**SLC25A18, Mitochondrial glutamate carrier 2 in Homo sapiens**

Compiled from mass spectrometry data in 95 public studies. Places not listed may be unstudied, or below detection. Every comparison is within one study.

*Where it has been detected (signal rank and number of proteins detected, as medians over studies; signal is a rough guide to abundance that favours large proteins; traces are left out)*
• temporal lobe | no. 390 of 3800 (1 study)
• brain | no. 440 of 4700 (5 studies, 180 to 3100)
• Panc-1 cells | no. 610 of 6600 (3 studies, 570 to 2400)
• parietal cortex | no. 540 of 3700 (1 study)
• liver spheroids | no. 650 of 3700 (2 studies, 640 to 670)
• occipital cortex | no. 670 of 3800 (1 study)
• 1411H cells | no. 580 of 2100 (1 study)
• Burkitt lymphoma tumor | no. 950 of 4900 (1 study)
• hepatocytes | no. 900 of 3800 (6 studies, 890 to 1500)
• substantia nigra | no. 1100 of 5200 (1 study)
• liver | no. 1100 of 4700 (20 studies, middle half 990 to 1900)
• hepatocyte spheroids | no. 970 of 3200 (3 studies, 880 to 1500)
• liver microtissues | no. 660 of 1300 (1 study)
• induced hepatocytes | no. 1500 of 5900 (1 study)
• primary hepatocytes | no. 1400 of 5400 (2 studies, 790 to 2000)
• medulloblastoma | no. 1700 of 7200 (1 study)
• Huh1 cells | no. 1600 of 5900 (2 studies, 1100 to 2000)
• hippocampus | no. 1600 of 5300 (1 study)
• entorhinal cortex | no. 1500 of 4800 (1 study)
• trophectoderm-like cells | no. 2200 of 8600 (1 study)
• frontal cortex | no. 1500 of 3900 (2 studies, 570 to 2400)
• CA1 region of hippocampus | no. 1800 of 5300 (1 study)
• iPSC-derived midbrain progenitor cells | no. 2000 of 6700 (1 study)
• perirhinal cortex | no. 1800 of 4900 (1 study)
• cerebellum | no. 1700 of 3800 (2 studies, 720 to 2600)
• HepaRG cells | no. 1300 of 2200 (2 studies, 1200 to 1400)
• bile duct | no. 1900 of 4600 (1 study)
• mobilized peripheral blood CD34+ cells | no. 2600 of 8300 (1 study)
• Huh7 cells (Homo sapiens with MERS coronavirus) | no. 2400 of 6900 (1 study)
• leukemic stem/progenitor cells | no. 2600 of 7800 (1 study)
• T47D cells | no. 2500 of 6900 (1 study)
• Huh7 cells (Homo sapiens with Severe acute respiratory syndrome coronavirus 2) | no. 2700 of 7600 (1 study)
• glioblastoma primary cells | no. 1800 of 3200 (1 study)
• temporal cortex | no. 2400 of 5300 (1 study)
• CD8+ T cell clones | no. 1900 of 2800 (1 study)
• hepatocyte-like cells | no. 2000 of 3300 (1 study)
• Huh7 cells | no. 3200 of 7900 (6 studies, 2500 to 5200)
• hepatic progenitor cells | no. 2100 of 3400 (1 study)
• MCF7-TR cells | no. 2100 of 3100 (1 study)
• olfactory bulb | no. 2200 of 3300 (1 study)
• iPSC-derived cardiomyocytes | no. 3000 of 6000 (1 study)
• white matter | no. 2900 of 5200 (2 studies, 2200 to 3600)
• brainstem | no. 2600 of 4000 (1 study)
• metastatic pancreatic ductal adenocarcinoma tumor | no. 3600 of 7000 (1 study)
• BT-549 cells | no. 3600 of 7000 (1 study)
• cerebral cortex | no. 3500 of 6200 (2 studies, 3200 to 3800)
• Huh7 cells (Homo sapiens with SARS coronavirus) | no. 3800 of 6500 (1 study)
• prefrontal cortex | no. 4400 of 8500 (1 study)
• MCF7 cells | no. 4100 of 7400 (2 studies, 3500 to 4700)
• EGI-1 cells | no. 3700 of 5800 (1 study)
• 293T cells | no. 4400 of 7600 (1 study)
• 293T cells (Homo sapiens with Severe acute respiratory syndrome coronavirus 2) | no. 4500 of 7600 (1 study)
• MCF10A cells | no. 4600 of 7300 (4 studies, 1600 to 6400)
• glioblastoma | no. 5200 of 8300 (2 studies, 3900 to 6400)
• hippocampal graft (Homo sapiens with Mus musculus) | no. 5200 of 7600 (1 study)

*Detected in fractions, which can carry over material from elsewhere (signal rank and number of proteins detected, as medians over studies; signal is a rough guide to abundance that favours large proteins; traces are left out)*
• substantia nigra, synaptosomes | no. 240 of 1100 (1 study)
• liver, low-speed pellet | no. 650 of 3600 (1 study)
• middle frontal gyrus, membranes | no. 450 of 1700 (1 study)

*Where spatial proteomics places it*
• mitochondrion | liver

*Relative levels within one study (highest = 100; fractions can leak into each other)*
• hepatocytes 100, Kupffer cells 3
• HuH-1 cells 100, Huh7 cells 47, PLC/PRF/5 cells 41, SNU-387 cells 38, down to Hep3B cells 12

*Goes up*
• 30 days of differentiation vs undifferentiated stem cells — human neocortex-derived neuroepithelial stem cell cultures — 1.9x (n=3)
• 60 days of differentiation vs undifferentiated stem cells — human neocortex-derived neuroepithelial stem cell cultures — 2.6x (n=3)
• 90 days of differentiation vs undifferentiated stem cells — human neocortex-derived neuroepithelial stem cell cultures — 2.8x (n=3)
• 120 days of differentiation vs undifferentiated stem cells — human neocortex-derived neuroepithelial stem cell cultures — 4.2x (n=2)
• rosiglitazone vs solvent control — adipocytes differentiated in culture from stromal vascular fraction cells of human subcutaneous adipose tissue — 5.8x (n=7)
• serum-free substitute vs fetal bovine serum at seeding, 1 week culture — 3D spheroids of primary human hepatocytes — 1.7x (n=4)
• serum-free substitute vs fetal bovine serum at seeding, 3 weeks culture — 3D spheroids of primary human hepatocytes — 1.6x (n=4)
• MERS-CoV infection (24 h) vs mock — human Huh7 hepatoma cells — 1.4x (n=3)
• Ngn2-induced neurons (18 days) vs hiPSCs — human hiPSC-derived Ngn2-induced neurons vs human hiPSCs — 6.2x (n=2)
• day 13 of differentiation vs day 0 iPSCs — human Ff-I01 iPSCs differentiated into hepatocyte-like cells in 2D culture — 9.6x (n=3)
• day 17 of differentiation vs day 0 iPSCs — human Ff-I01 iPSCs differentiated into hepatocyte-like cells in 2D culture — 97x (n=2)
• day 21 of differentiation vs day 0 iPSCs — human Ff-I01 iPSCs differentiated into hepatocyte-like cells in 2D culture — 39x (n=3)
• hepatocellular carcinoma vs intrahepatic cholangiocarcinoma on normal liver — fresh-frozen tumour tissue from patients with liver or bile duct cancers — 8.6x (n=6)
• long-term estrogen-deprived (LTED) vs parental, both serum-starved and unstimulated — human MCF7 breast cancer cells — 3.3x (n=3)
• long-term estrogen-deprived (LTED) cells in their own estrogen-free medium vs parental cells in normal medium — human MCF7 breast cancer cells — 2.3x (n=3)
• long-term estrogen deprivation vs parental regular medium — human MCF7 breast cancer cells — 3.9x (n=3)
• rosiglitazone vs DMSO (8 days) — in vitro differentiated human SGBS adipocytes — 1.5x (n=3)
• temozolomide for 6 days vs untreated — human U251 glioblastoma cells under continuous temozolomide treatment — 1.5x (n=5)
• temozolomide for 10 days vs untreated — human U251 glioblastoma cells under continuous temozolomide treatment — 1.6x (n=5)
• temozolomide for 13 days vs untreated — human U251 glioblastoma cells under continuous temozolomide treatment — 1.6x (n=5)

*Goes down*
• HNF4A DNA-binding domain deletion vs wild type, at day 16 — immature hepatocytes (day 16 of differentiation) derived from human embryonic stem cells — 2.1x (n=4)
• severe alcohol-related hepatitis vs healthy liver — RIPA-soluble protein fraction of human liver tissue — 2x (n=11)
• severe alcohol-related hepatitis vs healthy liver — RIPA-insoluble protein fraction of human liver tissue — 2.4x (n=11)
• severe alcohol-related hepatitis vs alcohol-related cirrhosis — RIPA-insoluble protein fraction of human liver tissue — 2.6x (n=11)
• squamous cell carcinoma vs adenocarcinoma — early-stage non-small cell lung cancer tumours — 1.9x (n=32)
• tamoxifen-resistant (TAMR) vs parental, both serum-starved and unstimulated — human MCF7 breast cancer cells — 2.5x (n=3)
• tamoxifen-resistant (TAMR) cells with 4-hydroxytamoxifen vs parental cells in normal medium — human MCF7 breast cancer cells — 2.3x (n=3)

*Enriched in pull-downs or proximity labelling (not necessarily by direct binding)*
• wild-type envelope pull-down vs control pull-down — anti-FLAG pull-downs from human HaCaT keratinocytes expressing FLAG-tagged dengue virus envelope protein — 4.1x (n=3)
• E273T envelope pull-down vs control pull-down — anti-FLAG pull-downs from human HaCaT keratinocytes expressing FLAG-tagged dengue virus envelope protein — 5.6x (n=3)
• wild-type envelope pull-down vs control pull-down — anti-FLAG pull-downs from human Huh7 cells expressing FLAG-tagged dengue virus envelope protein — 8.9x (n=3)
• E273T envelope pull-down vs control pull-down — anti-FLAG pull-downs from human Huh7 cells expressing FLAG-tagged dengue virus envelope protein — 12x (n=3)

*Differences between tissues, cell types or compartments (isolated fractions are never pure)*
• isolated cerebral vessels vs bulk cortical tissue — cortical brain tissue of healthy adult humans — 5.1x lower (n=4)
• hepatic stellate cells vs hepatocytes — Homo sapiens — quantified only in Hepatocytes (n=3)
• HLE cells vs PH5CH hepatocytes — Homo sapiens — 1.8x higher (n=3)
• liver sinusoidal endothelial cells vs hepatocytes — Homo sapiens — quantified only in Hepatocytes (n=3)